== Equus caballus C1q and TNF related 3 (C1QTNF3) ==

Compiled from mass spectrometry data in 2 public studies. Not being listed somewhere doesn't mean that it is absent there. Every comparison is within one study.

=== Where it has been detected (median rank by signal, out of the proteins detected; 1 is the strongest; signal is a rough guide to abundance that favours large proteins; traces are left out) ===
- common digital extensor tendon | #890 of 3800 (1 study)
- deep digital flexor tendon | #1500 of 3900 (1 study)
- superficial digital flexor tendon | #2300 of 4600 (1 study)

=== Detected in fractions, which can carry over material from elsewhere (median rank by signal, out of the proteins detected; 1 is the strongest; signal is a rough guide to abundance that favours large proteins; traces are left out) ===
- myofibroblasts, culture medium | #130 of 610 (1 study)

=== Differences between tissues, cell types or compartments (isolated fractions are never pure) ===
- deep digital flexor tendon vs common digital extensor tendon [Equus caballus]: 1.9x lower (n=19)
- superficial digital flexor tendon vs common digital extensor tendon [Equus caballus]: 3.5x lower (n=19)